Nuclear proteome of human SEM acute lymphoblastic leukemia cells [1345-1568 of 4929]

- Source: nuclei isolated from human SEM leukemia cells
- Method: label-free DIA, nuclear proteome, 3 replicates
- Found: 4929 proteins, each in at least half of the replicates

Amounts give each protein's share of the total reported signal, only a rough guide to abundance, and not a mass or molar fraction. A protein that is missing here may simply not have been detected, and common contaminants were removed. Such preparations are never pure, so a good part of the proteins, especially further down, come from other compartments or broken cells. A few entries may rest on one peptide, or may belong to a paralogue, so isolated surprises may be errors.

1345. PPIL2	93 ppm, known location: nucleus
1346. LIG1	93 ppm, known location: nucleus
1347. SPAST	93 ppm, known location: membrane and endoplasmic reticulum
1348. KDM3A	93 ppm, known location: cytoplasm and nucleus
1349. ASPH	93 ppm, known location: endoplasmic reticulum and sarcoplasmic reticulum membrane
1350. NKRF	93 ppm, known location: nucleus and nucleolus
1351. MORC3	93 ppm, known location: nucleus and nucleoplasm
1352. ENAH	93 ppm, known location: cytoplasm and cytoskeleton
1353. PLCB3	93 ppm, known location: cytoplasm and membrane
1354. CLPB	93 ppm, known location: mitochondrion
1355. TRRAP	93 ppm, known location: nucleus
1356. WTAP	93 ppm, known location: nucleus and nucleoplasm
1357. DNAJC17	92 ppm, known location: cytoplasm and nucleus
1358. UHRF2	92 ppm, known location: nucleus and chromosome
1359. PHGDH	92 ppm
1360. SRBD1	92 ppm
1361. CD72	92 ppm, known location: membrane
1362. DNAJC19	92 ppm, known location: mitochondrion
1363. CUL3	92 ppm, known location: nucleus and Golgi
1364. DNAJA2	92 ppm, known location: membrane
1365. AP1B1	92 ppm, known location: Golgi and cytoplasmic vesicle
1366. EXOC3	92 ppm, known location: cytoplasm and perinuclear region
1367. SLAIN2	92 ppm, known location: cytoplasm and cytoskeleton
1368. CLK3	91 ppm, known location: nucleus and cytoplasm
1369. ZNF24	91 ppm, known location: nucleus
1370. STIM1	91 ppm, known location: cell membrane and endoplasmic reticulum
1371. CSTF2T	91 ppm, known location: nucleus
1372. ORC4	91 ppm, known location: nucleus
1373. LAMTOR3	91 ppm, known location: late endosome membrane
1374. CLTB	91 ppm, known location: cytoplasmic vesicle membrane and membrane
1375. S100A13	91 ppm, known location: cytoplasm and secreted
1376. RPL7	91 ppm, known location: cytoplasm
1377. MEF2A	91 ppm, known location: nucleus
1378. SYNE2	91 ppm, known location: nucleus and sarcoplasmic reticulum membrane
1379. ERG28	91 ppm, known location: endoplasmic reticulum
1380. ADRM1	91 ppm, known location: cytoplasm and nucleus
1381. FDFT1	91 ppm, known location: endoplasmic reticulum
1382. ATF7	91 ppm, known location: nucleus and nucleoplasm
1383. SETD3	91 ppm, known location: cytoplasm and nucleus
1384. LENG8	90 ppm
1385. RABGAP1L	90 ppm
1386. ISY1	90 ppm, known location: nucleus
1387. GMNN	90 ppm, known location: cytoplasm and nucleus
1388. FOXK2	90 ppm, known location: nucleus and cytoplasm
1389. SLC16A1	90 ppm, known location: cell membrane and basolateral cell membrane
1390. UTP4	90 ppm, known location: nucleus and nucleolus
1391. SEPHS1	90 ppm, known location: cell membrane and nucleus
1392. RPS9	90 ppm, known location: cytoplasm and nucleus
1393. MRPL50	90 ppm, known location: mitochondrion
1394. ZC3H14	90 ppm, known location: nucleus and cytoplasm
1395. SCAF8	89 ppm, known location: nucleus
1396. SIRT6	89 ppm, known location: nucleus and chromosome
1397. SEC11C	89 ppm, known location: endoplasmic reticulum
1398. HSPA4	89 ppm, known location: cytoplasm
1399. KPNA6	89 ppm
1400. MRPL46	89 ppm, known location: mitochondrion
1401. EP300	89 ppm, known location: cytoplasm and nucleus
1402. LCOR	89 ppm, seen in 2 of 3, known location: nucleus
1403. CCDC12	89 ppm
1404. PDIA5	89 ppm, known location: endoplasmic reticulum
1405. NDUFAF2	89 ppm, known location: mitochondrion
1406. TMEM205	89 ppm, known location: membrane
1407. PCF11	89 ppm, known location: nucleus
1408. SRSF4	88 ppm, known location: nucleus
1409. JUND	88 ppm, known location: nucleus
1410. NFATC2	88 ppm, known location: cytoplasm and nucleus
1411. INF2	88 ppm, known location: cytoplasm and perinuclear region
1412. CMC2	88 ppm, known location: mitochondrion
1413. RTF2	88 ppm, known location: chromosome
1414. MRPS34	88 ppm, known location: mitochondrion
1415. AKAP8	88 ppm, known location: nucleus and nucleolus
1416. ALG3	88 ppm, known location: endoplasmic reticulum
1417. BANF1	88 ppm, known location: nucleus and chromosome
1418. HDGF	88 ppm, known location: nucleus and cytoplasm
1419. CSNK2A2	88 ppm, known location: nucleus and cytoplasm
1420. IGF2R	87 ppm, known location: Golgi and endosome membrane
1421. RPRD2	87 ppm
1422. EMC4	87 ppm, known location: endoplasmic reticulum
1423. HBS1L	87 ppm, known location: cytoplasm
1424. SSB	87 ppm, known location: nucleus
1425. CCT6A	87 ppm, known location: cytoplasm
1426. SCRIB	87 ppm
1427. MEF2D	87 ppm, known location: nucleus
1428. PHF8	87 ppm, known location: nucleus and nucleolus
1429. EPB41	87 ppm, known location: cytoplasm and cytoskeleton
1430. CDYL	87 ppm, known location: nucleus and chromosome
1431. MND1	87 ppm, known location: nucleus
1432. EXOC4	86 ppm, known location: midbody and midbody ring
1433. INTS4	86 ppm, known location: nucleus and cytoplasm
1434. AP1G1	86 ppm, known location: Golgi and cytoplasmic vesicle
1435. RAVER2	86 ppm, known location: nucleus and cytoplasm
1436. P4HA1	86 ppm, known location: endoplasmic reticulum
1437. KAT8	86 ppm, known location: nucleus and chromosome
1438. CD2AP	86 ppm, known location: cytoplasm and cytoskeleton
1439. PDLIM1	86 ppm, known location: cytoplasm and cytoskeleton
1440. CREBBP	86 ppm, known location: cytoplasm and nucleus
1441. LAMTOR1	86 ppm, known location: lysosome and late endosome membrane
1442. RPS2	86 ppm, known location: cytoplasm and nucleus
1443. EIF3C	86 ppm, known location: cytoplasm
1444. RPS13	86 ppm, known location: cytoplasm and nucleus
1445. MRPS22	86 ppm, known location: mitochondrion
1446. LRWD1	86 ppm, known location: nucleus and chromosome
1447. RABL3	85 ppm
1448. RXRB	85 ppm, known location: nucleus and cytoplasm
1449. PPIE	85 ppm, known location: nucleus
1450. LUC7L	85 ppm
1451. UCHL5	85 ppm, known location: cytoplasm and nucleus
1452. MRPS27	85 ppm, known location: cytoplasm and mitochondrion
1453. INO80E	85 ppm, known location: nucleus
1454. SEC23B	85 ppm, known location: cytoplasmic vesicle and copii-coated vesicle membrane
1455. ACOT13	85 ppm, known location: cytoplasm and cytosol
1456. EXOC1	85 ppm, known location: midbody and midbody ring
1457. MRFAP1	84 ppm, known location: nucleus and cytoplasm
1458. RNMT	84 ppm, known location: nucleus
1459. ZNF148	84 ppm, known location: nucleus
1460. GPATCH8	84 ppm
1461. WDR43	84 ppm, known location: nucleus and nucleolus
1462. B3GAT3	84 ppm, known location: Golgi
1463. PRRC2C	84 ppm, known location: cytoplasm and stress granule
1464. GPAA1	84 ppm, known location: endoplasmic reticulum
1465. THOC3	84 ppm, known location: nucleus
1466. LEO1	84 ppm, known location: nucleus
1467. MED24	84 ppm, known location: nucleus
1468. RBM4B	84 ppm, known location: nucleus and nucleolus
1469. L3MBTL3	84 ppm, known location: nucleus
1470. MRPS31	84 ppm, known location: mitochondrion
1471. FANCD2	83 ppm, known location: nucleus
1472. NAA25	83 ppm, known location: cytoplasm
1473. EEFSEC	83 ppm, known location: cytoplasm and nucleus
1474. CEBPA	83 ppm, known location: nucleus and nucleolus
1475. LAT2	83 ppm, known location: cell membrane
1476. ZNF687	83 ppm, known location: cytoplasm and nucleus
1477. PRKAR2A	83 ppm, known location: cytoplasm and cell membrane
1478. ANXA4	83 ppm, known location: zymogen granule membrane
1479. RPS16	83 ppm, known location: cytoplasm and nucleus
1480. ANAPC2	83 ppm
1481. WASHC5	83 ppm, known location: cytoplasm and cytosol
1482. RPS4X	83 ppm, known location: cytoplasm and nucleus
1483. MEAF6	82 ppm, known location: nucleus and nucleolus
1484. TXLNG	82 ppm, known location: nucleus and cytoplasm
1485. GSK3A	82 ppm
1486. WAS	82 ppm, known location: cytoplasm and cytoskeleton
1487. QARS1	82 ppm, known location: cytoplasm and cytosol
1488. SYT1	82 ppm, known location: cytoplasmic vesicle and secretory vesicle membrane
1489. PSMB2	82 ppm, known location: cytoplasm and nucleus
1490. GPATCH11	82 ppm, known location: chromosome and centromere
1491. ENDOG	82 ppm, known location: mitochondrion
1492. FUT8	82 ppm, known location: Golgi
1493. MRPL13	82 ppm, known location: mitochondrion
1494. NSMCE1	82 ppm, known location: nucleus and chromosome
1495. AEBP2	82 ppm, known location: nucleus
1496. RBM12B	82 ppm
1497. PIAS1	81 ppm, known location: nucleus and pml body
1498. MT-ND5	81 ppm, known location: mitochondrion
1499. PARVG	81 ppm, known location: cell junction and focal adhesion
1500. TKT	81 ppm
1501. TPM4	81 ppm, known location: cytoplasm and cytoskeleton
1502. NDUFAF1	81 ppm, known location: mitochondrion
1503. MTF2	81 ppm, known location: nucleus
1504. PDHA1	81 ppm, known location: mitochondrion
1505. MED14	81 ppm, known location: nucleus
1506. PPHLN1	81 ppm, known location: nucleus and cytoplasm
1507. SDE2	81 ppm, known location: nucleus and cytoplasm
1508. ZNF579	81 ppm, known location: nucleus
1509. UBQLN4	81 ppm, known location: nucleus and cytoplasm
1510. NOP58	81 ppm, known location: nucleus and nucleolus
1511. DLG3	81 ppm
1512. MYBL2	81 ppm, known location: nucleus
1513. DCUN1D5	80 ppm, known location: nucleus and cytoplasm
1514. LARP7	80 ppm, known location: nucleus and nucleoplasm
1515. AP1M1	80 ppm, known location: Golgi and cytoplasmic vesicle
1516. RPL5	80 ppm, known location: cytoplasm and nucleus
1517. MRPS36	80 ppm
1518. LIN54	80 ppm, known location: nucleus
1519. MED17	80 ppm, known location: nucleus
1520. GAR1	80 ppm, known location: nucleus and nucleolus
1521. MRPS15	80 ppm, known location: mitochondrion
1522. BAG2	80 ppm
1523. ERCC3	80 ppm, known location: nucleus
1524. FAU	80 ppm, known location: cytoplasm and nucleus
1525. AMMECR1	80 ppm, known location: nucleus
1526. RER1	80 ppm, known location: Golgi
1527. MRPL23	79 ppm, known location: mitochondrion
1528. DIP2B	79 ppm, known location: cell projection and dendrite
1529. NDUFAF4	79 ppm, known location: mitochondrion and membrane
1530. PELP1	79 ppm, known location: nucleus and nucleolus
1531. LEMD2	79 ppm, known location: nucleus and cytoplasm
1532. GTF3C3	79 ppm, known location: nucleus
1533. CNP	79 ppm, known location: membrane and melanosome
1534. TBL2	79 ppm
1535. DDX20	79 ppm, known location: cytoplasm and nucleus
1536. EXOSC1	79 ppm, known location: nucleus and nucleolus
1537. CNOT2	79 ppm, known location: cytoplasm and nucleus
1538. SRSF2	79 ppm, known location: nucleus and nucleoplasm
1539. RBMXL1	79 ppm, known location: nucleus
1540. ABCB7	79 ppm, known location: mitochondrion
1541. TNPO1	79 ppm, known location: cytoplasm and nucleus
1542. EPN1	79 ppm, known location: cytoplasm and cell membrane
1543. RPS6	79 ppm, known location: cytoplasm and nucleus
1544. CSNK1D	79 ppm, known location: cytoplasm and nucleus
1545. PSMA7	78 ppm, known location: cytoplasm and nucleus
1546. SHMT1	78 ppm, known location: cytoplasm
1547. RNF220	78 ppm, known location: cytoplasm and nucleus
1548. DLD	78 ppm, known location: mitochondrion and nucleus
1549. CENATAC	78 ppm, known location: cytoplasm and cytoskeleton
1550. SBDS	78 ppm, known location: cytoplasm and nucleus
1551. MAD1L1	78 ppm, known location: nucleus and chromosome
1552. PLOD1	78 ppm, known location: rough endoplasmic reticulum membrane
1553. SEC62	78 ppm, known location: endoplasmic reticulum
1554. PTDSS1	78 ppm, known location: endoplasmic reticulum
1555. POLR2C	78 ppm, known location: nucleus
1556. CDCA5	78 ppm, known location: nucleus and chromosome
1557. STAU2	78 ppm, known location: cytoplasm and nucleus
1558. MRPL43	78 ppm, known location: mitochondrion
1559. CALR	77 ppm, known location: endoplasmic reticulum and cytoplasm
1560. GTF2H4	77 ppm, known location: nucleus
1561. FASTKD2	77 ppm, known location: mitochondrion
1562. DCTN3	77 ppm, known location: cytoplasm and cytoskeleton
1563. NBN	77 ppm, known location: nucleus and chromosome
1564. RPL6	77 ppm, known location: cytoplasm and cytosol
1565. CIT	77 ppm, known location: cytoplasm
1566. PGRMC1	77 ppm, known location: microsome membrane and smooth endoplasmic reticulum membrane
1567. RPL27	77 ppm, known location: cytoplasm and cytosol
1568. DKC1	76 ppm, known location: nucleus and nucleolus